Mus musculus Zinc finger translocation-associated protein (Zfta)

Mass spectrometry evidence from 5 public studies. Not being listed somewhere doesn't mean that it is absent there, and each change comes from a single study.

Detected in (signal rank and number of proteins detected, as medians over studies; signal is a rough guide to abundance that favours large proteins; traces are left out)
• embryonic cerebral cortex — #3100 of 5300 (1 study)
• cortical neurons (Mus musculus with West Nile virus) — #3000 of 4800 (1 study)
• cortical neurons — #3500 of 5200 (2 studies, 3200 to 3800)
• primary neurons — #4800 of 9200 (1 study)

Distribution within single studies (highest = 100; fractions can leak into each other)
• fractions of neural stem cells: nucleus 100, whole 42, cytosol 26

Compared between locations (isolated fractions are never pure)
• nucleus vs whole cell input, in mouse neural stem cells: 2.4x higher (n=4)
• nucleus vs cytosol, in mouse neural stem cells: 3.6x higher (n=4)